# ZEAMMB73_Zm00001d003247 Malate synthase, Zea mays

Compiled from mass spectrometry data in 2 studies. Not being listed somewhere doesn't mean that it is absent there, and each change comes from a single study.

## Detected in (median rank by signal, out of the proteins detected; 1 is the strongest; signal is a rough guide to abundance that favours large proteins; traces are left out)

  callus: no. 690 of 1400 (1 study)
  root: no. 670 of 1200 (1 study)

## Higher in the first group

  callus induced from immature embryo (one month) vs immature embryo, in callus induced in culture from immature zygotic embryos of maize Tuxpeño VS-535 vs immature zygotic embryos of maize Tuxpeño VS-535: quantified only in Callus from immature (n=3)
  callus induced from mature embryo (one month) vs mature embryo, in callus induced in culture from mature zygotic embryos of maize Tuxpeño VS-535 vs mature zygotic embryos of maize Tuxpeño VS-535: quantified only in Callus from mature (n=3)